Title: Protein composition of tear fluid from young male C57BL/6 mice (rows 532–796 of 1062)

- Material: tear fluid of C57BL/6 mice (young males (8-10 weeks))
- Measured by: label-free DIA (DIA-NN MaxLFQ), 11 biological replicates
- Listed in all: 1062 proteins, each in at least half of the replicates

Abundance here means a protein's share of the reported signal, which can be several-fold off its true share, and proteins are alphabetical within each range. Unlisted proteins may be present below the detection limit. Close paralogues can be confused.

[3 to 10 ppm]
Gene name,Description
A4gnt,"Alpha-1,4-N-acetylglucosaminyltransferase"
Abce1,ATP-binding cassette sub-family E member 1
Abi1,Abl interactor 1
Acaa2,"3-ketoacyl-CoA thiolase, mitochondrial"
Acadl,"Long-chain specific acyl-CoA dehydrogenase, mitochondrial"
Acadm,"Medium-chain specific acyl-CoA dehydrogenase, mitochondrial"
Acat2,"Acetyl-CoA acetyltransferase, cytosolic"
Acp1,Low molecular weight phosphotyrosine protein phosphatase
Acss2,"Acetyl-coenzyme A synthetase, cytoplasmic"
Adh5,Alcohol dehydrogenase class-3
Adpgk,ADP-dependent glucokinase
Ahsg,Alpha-2-HS-glycoprotein
Ak1,Adenylate kinase isoenzyme 1
Akr1b8,Aldose reductase-related protein 2
Akr1e2,"1,5-anhydro-D-fructose reductase"
Amy2a5,Pancreatic alpha-amylase 2a5
Anp32b,Acidic leucine-rich nuclear phosphoprotein 32 family member B
Anxa3,Annexin A3
Anxa9,Annexin A9
Apof,Apolipoprotein F
Aprt,Adenine phosphoribosyltransferase
Arcn1,Coatomer subunit delta
Arpc1a,Actin-related protein 2/3 complex subunit 1A
Arpc1b,Actin-related protein 2/3 complex subunit 1B
Arpc4,Actin-related protein 2/3 complex subunit 4
Asah1,Acid ceramidase
Atp6v1h,V-type proton ATPase subunit H
B4galnt1,"Beta-1,4 N-acetylgalactosaminyltransferase 1"
C3,Complement C3
Cab39,Calcium-binding protein 39
Cbr3,Carbonyl reductase [NADPH] 3
Cct2,T-complex protein 1 subunit beta
Cct3,T-complex protein 1 subunit gamma
Cct4,T-complex protein 1 subunit delta
Cct6a,T-complex protein 1 subunit zeta
Cda,Cytidine deaminase
Ces1d,Carboxylesterase 1D
Cltb,Clathrin light chain B
Coro1b,Coronin-1B
Cpd,Carboxypeptidase D
Creg1,Protein CREG1
Ctsa,Lysosomal protective protein
Cyfip1,Cytoplasmic FMR1-interacting protein 1
Dag1,Dystroglycan 1
Ddx39b,Spliceosome RNA helicase Ddx39b
Dnpep,Aspartyl aminopeptidase
Dsc1,Desmocollin-1
Dsg3,Desmoglein-3
Dynll1,"Dynein light chain 1, cytoplasmic"
Eif3c,Eukaryotic translation initiation factor 3 subunit C
Eif4h,Eukaryotic translation initiation factor 4H
Elob,Elongin-B
Eml2,Echinoderm microtubule-associated protein-like 2
Enpp3,Ectonucleotide pyrophosphatase/phosphodiesterase family member 3
Eps8l1,Epidermal growth factor receptor kinase substrate 8-like protein 1
Etfb,Electron transfer flavoprotein subunit beta
Fah,Fumarylacetoacetase
Fam20b,Glycosaminoglycan xylosylkinase
Fgl2,Fibroleukin
Fkbp2,Peptidyl-prolyl cis-trans isomerase FKBP2
Galnt10,Polypeptide N-acetylgalactosaminyltransferase 10
Galnt3,Polypeptide N-acetylgalactosaminyltransferase 3
Galnt7,N-acetylgalactosaminyltransferase 7
Gars1,Glycine--tRNA ligase
Ggct,Gamma-glutamylcyclotransferase
Gmds,"GDP-mannose 4,6 dehydratase"
Gnai2,Guanine nucleotide-binding protein G(i) subunit alpha-2
Gne,Bifunctional UDP-N-acetylglucosamine 2-epimerase/N-acetylmannosamine kinase
Gnptg,N-acetylglucosamine-1-phosphotransferase subunit gamma
Got2,"Aspartate aminotransferase, mitochondrial"
Grhpr,Glyoxylate reductase/hydroxypyruvate reductase
Gsr,"Glutathione reductase, mitochondrial"
Gsta3,Glutathione S-transferase A3
Hars1,"Histidine--tRNA ligase, cytoplasmic"
Hdgf,Hepatoma-derived growth factor
Hmgb1,High mobility group protein B1
Hnrnpa2b1,Heterogeneous nuclear ribonucleoproteins A2/B1
Hnrnpd,Heterogeneous nuclear ribonucleoprotein D0
Hnrnpf,Heterogeneous nuclear ribonucleoprotein F
Hprt1,Hypoxanthine-guanine phosphoribosyltransferase
Hsd17b4,Peroxisomal multifunctional enzyme type 2
Ifi30,Gamma-interferon-inducible lysosomal thiol reductase
Impa1,Inositol monophosphatase 1
Lasp1,LIM and SH3 domain protein 1
Lcn2,Neutrophil gelatinase-associated lipocalin
Lgalsl,Galectin-related protein
Lifr,Leukemia inhibitory factor receptor
Mapk3,Mitogen-activated protein kinase 3
Mindy3,Ubiquitin carboxyl-terminal hydrolase MINDY-3
Naca,"Nascent polypeptide-associated complex subunit alpha, muscle-specific form"
Naprt,Nicotinate phosphoribosyltransferase
Nbeal2,Neurobeachin-like protein 2
Ndrg1,Protein NDRG1
Necap2,Adaptin ear-binding coat-associated protein 2
Ngf,Beta-nerve growth factor
Nherf1,Na(+)/H(+) exchange regulatory cofactor NHE-RF1
Npm1,Nucleophosmin
Nudt4,Diphosphoinositol polyphosphate phosphohydrolase 2
Ostf1,Osteoclast-stimulating factor 1
Oxsr1,Serine/threonine-protein kinase OSR1
Pabpc1,Polyadenylate-binding protein 1
Pcyt1a,Choline-phosphate cytidylyltransferase A
Pdia6,Protein disulfide-isomerase A6
Pdxdc1,Pyridoxal-dependent decarboxylase domain-containing protein 1
Pea15,Astrocytic phosphoprotein PEA-15
Phgdh,D-3-phosphoglycerate dehydrogenase
Pmm2,Phosphomannomutase 2
Podn,Podocan
Ppp1cb,Serine/threonine-protein phosphatase PP1-beta catalytic subunit
Prep,Prolyl endopeptidase
Prkcsh,Glucosidase 2 subunit beta
Prss22,Brain-specific serine protease 4
Psma2,Proteasome subunit alpha type-2
Psmb1,Proteasome subunit beta type-1
Psmd1,26S proteasome non-ATPase regulatory subunit 1
Psmd14,26S proteasome non-ATPase regulatory subunit 14
Psmd5,26S proteasome non-ATPase regulatory subunit 5
Ptpa,Serine/threonine-protein phosphatase 2A activator
Pura,Transcriptional activator protein Pur-alpha
Pygb,"Glycogen phosphorylase, brain form"
Rac1,Ras-related C3 botulinum toxin substrate 1
Rars1,"Arginine--tRNA ligase, cytoplasmic"
Rhoa,Transforming protein RhoA
Rhob,Rho-related GTP-binding protein RhoB
Rida,2-iminobutanoate/2-iminopropanoate deaminase
Rpl14,Large ribosomal subunit protein eL14
Rpl15,Large ribosomal subunit protein eL15
Rpl18,Large ribosomal subunit protein eL18
Rpl18a,Large ribosomal subunit protein eL20
Rpl27a,Large ribosomal subunit protein uL15
Rpl28,Large ribosomal subunit protein eL28
Rpl7,Large ribosomal subunit protein uL30
Rplp2,Large ribosomal subunit protein P2
Rps11,Small ribosomal subunit protein uS17
Rps12,Small ribosomal subunit protein eS12
Rps16,Small ribosomal subunit protein uS9
Rps19,Small ribosomal subunit protein eS19
Rps2,Small ribosomal subunit protein uS5
Rps6,Small ribosomal subunit protein eS6
Rps8,Small ribosomal subunit protein eS8
Rps9,Small ribosomal subunit protein uS4
S100a16,Protein S100-A16
Sdc4,Syndecan-4
Sdf4,45 kDa calcium-binding protein
Sema3c,Semaphorin-3C
Serpina1b,Alpha-1-antitrypsin 1-2
Serpinb8,Serpin B8
Set,Protein SET
Slc38a10,Solute carrier family 38 member 10
Snd1,Staphylococcal nuclease domain-containing protein 1
Snrpd3,Small nuclear ribonucleoprotein Sm D3
Spcs3,Signal peptidase complex subunit 3
Sprr2h/Sprr2d,Small proline-rich protein 2H
Srsf3,Serine/arginine-rich splicing factor 3
Ssr4,Translocon-associated protein subunit delta
Stard10,START domain-containing protein 10
Stip1,Stress-induced-phosphoprotein 1
Tars1,"Threonine--tRNA ligase 1, cytoplasmic"
Tcaf2,TRPM8 channel-associated factor 2
Tcp1,T-complex protein 1 subunit alpha
Tgm3,Protein-glutamine gamma-glutamyltransferase E
Thop1,Thimet oligopeptidase
Tor1b,Torsin-1B
Tpp1,Tripeptidyl-peptidase 1
Trim16,Tripartite motif-containing protein 16
Ttc38,Tetratricopeptide repeat protein 38
Tubb2a,Tubulin beta-2A chain
Txnl1,Thioredoxin-like protein 1
Upk1b,Uroplakin-1b
Usp14,Ubiquitin carboxyl-terminal hydrolase 14
Vps26a,Vacuolar protein sorting-associated protein 26A
Vps4b,Vacuolar protein sorting-associated protein 4B

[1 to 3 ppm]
Gene name,Name
Abhd14b,Putative protein-lysine deacylase ABHD14B
Ablim1,Actin-binding LIM protein 1
Acsl1,Long-chain-fatty-acid--CoA ligase 1
Akr1c13,Aldo-keto reductase family 1 member C13
Aldh2,"Aldehyde dehydrogenase, mitochondrial"
Aldoc,Fructose-bisphosphate aldolase C
Ap2a1,AP-2 complex subunit alpha-1
Arpc5l,Actin-related protein 2/3 complex subunit 5-like protein
Asl,Argininosuccinate lyase
Atic,Bifunctional purine biosynthesis protein ATIC
Atp6ap2,Renin receptor
Atp6v1a,V-type proton ATPase catalytic subunit A
Bpnt1,"3'(2'),5'-bisphosphate nucleotidase 1"
Cct5,T-complex protein 1 subunit epsilon
Chmp4b,Charged multivesicular body protein 4b
Ckap4,Cytoskeleton-associated protein 4
Cp,Ceruloplasmin
Cpne1,Copine-1
Cttn,Src substrate cortactin
Dars1,"Aspartate--tRNA ligase, cytoplasmic"
Dctn2,Dynactin subunit 2
Ddost,Dolichyl-diphosphooligosaccharide--protein glycosyltransferase 48 kDa subunit
Dnm2,Dynamin-2
Echdc1,Ethylmalonyl-CoA decarboxylase
Ecm1,Extracellular matrix protein 1
Egfr,Epidermal growth factor receptor
Ehd4,EH domain-containing protein 4
Eif3b,Eukaryotic translation initiation factor 3 subunit B
Erich5,Glutamate-rich protein 5
Erp44,Endoplasmic reticulum resident protein 44
Fam83h,Protein FAM83H
Galns,N-acetylgalactosamine-6-sulfatase
Gc,Vitamin D-binding protein
Glrx3,Glutaredoxin-3
Gmpr,GMP reductase 1
Gsdma,Gasdermin-A
H2az1/H2az2,Histone H2A.Z
Hadh,"Hydroxyacyl-coenzyme A dehydrogenase, mitochondrial"
Hadha,"Trifunctional enzyme subunit alpha, mitochondrial"
Hapln4,Hyaluronan and proteoglycan link protein 4
Hnrnpab,Heterogeneous nuclear ribonucleoprotein A/B
Hnrnpk,Heterogeneous nuclear ribonucleoprotein K
Htra1,Serine protease HTRA1
Ifi35,Interferon-induced 35 kDa protein homolog
Impdh2,Inosine-5'-monophosphate dehydrogenase 2
Kng1,Kininogen-1
Lancl1,Glutathione S-transferase LANCL1
Mapk1,Mitogen-activated protein kinase 1
Mat2a,S-adenosylmethionine synthase isoform type-2
Mia3,Transport and Golgi organization protein 1 homolog
Myo6,Unconventional myosin-VI
Ndufa4,Cytochrome c oxidase subunit NDUFA4
Nedd8,Ubiquitin-like protein NEDD8
Nit2,Omega-amidase NIT2
Pafah1b3,Platelet-activating factor acetylhydrolase IB subunit alpha1
Pcbp2,Poly(rC)-binding protein 2
Pdia4,Protein disulfide-isomerase A4
Pdlim2,PDZ and LIM domain protein 2
Pepd,Xaa-Pro dipeptidase
Pitpna,Phosphatidylinositol transfer protein alpha isoform
Plekhs1,Pleckstrin homology domain-containing family S member 1
Plin3,Perilipin-3
Ppp1r7,Protein phosphatase 1 regulatory subunit 7
Ppp2r2a,Serine/threonine-protein phosphatase 2A 55 kDa regulatory subunit B alpha isoform
Prune1,Exopolyphosphatase PRUNE1
Psat1,Phosphoserine aminotransferase
Psmb8,Proteasome subunit beta type-8
Psmc2,26S proteasome regulatory subunit 7
Psmd13,26S proteasome non-ATPase regulatory subunit 13
Psmd2,26S proteasome non-ATPase regulatory subunit 2
Ptms,Parathymosin
Ptpn11,Tyrosine-protein phosphatase non-receptor type 11
Pxdn,Peroxidasin homolog
Q91Z58,Uncharacterized protein C6orf132 homolog
Rab5a,Ras-related protein Rab-5A
Rpl11,Large ribosomal subunit protein uL5
Rpl12,Large ribosomal subunit protein uL11
Rpl26,Large ribosomal subunit protein uL24
Rpl7a,Large ribosomal subunit protein eL8
Rps15a,Small ribosomal subunit protein uS8
Rps23,Small ribosomal subunit protein uS12
Samhd1,Deoxynucleoside triphosphate triphosphohydrolase SAMHD1
Serpina1c,Alpha-1-antitrypsin 1-3
Slc27a2,Long-chain fatty acid transport protein 2
Slc6a14,Sodium- and chloride-dependent neutral and basic amino acid transporter B(0+)
Sprr1a,Cornifin-A
Tmed9,Transmembrane emp24 domain-containing protein 9
Tmod3,Tropomodulin-3
Tnpo1,Transportin-1
Tor1a,Torsin-1A
Ugdh,UDP-glucose 6-dehydrogenase
Usp7,Ubiquitin carboxyl-terminal hydrolase 7
Ywhah,14-3-3 protein eta